**SCO6411 – Hydrolase, Streptomyces coelicolor**

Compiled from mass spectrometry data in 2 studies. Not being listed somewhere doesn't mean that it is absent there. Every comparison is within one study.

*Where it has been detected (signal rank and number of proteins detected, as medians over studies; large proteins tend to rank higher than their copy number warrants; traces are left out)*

- cultured cells | #610 of 2000 (2 studies, 520 to 690)

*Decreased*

- strain 2H1A vs wild type — Streptomyces coelicolor colonies grown on SFM agar — 1.8-fold (n=3)
- strain 2H1I vs wild type — Streptomyces coelicolor colonies grown on SFM agar — 8.7-fold (n=3)
- strain 9H1A vs wild type — Streptomyces coelicolor colonies grown on SFM agar — 5-fold (n=3)